**DG 40:0**

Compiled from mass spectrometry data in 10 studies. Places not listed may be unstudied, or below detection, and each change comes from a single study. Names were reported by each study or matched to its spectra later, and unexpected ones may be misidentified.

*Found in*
  Huh7 cells (Homo sapiens)	1 study
  GSC 8-11 cells (Homo sapiens)	1 study
  prostate (Homo sapiens)	1 study
  hepatocytes (Homo sapiens)	1 study
  HEK293T cells (Homo sapiens)	1 study
  macrophages (Mus musculus)	1 study
  sciatic nerve (Mus musculus)	1 study
  kidney (Mus musculus)	1 study
  liver (Mus musculus)	1 study
  supraspinatus muscle (Rattus norvegicus)	1 study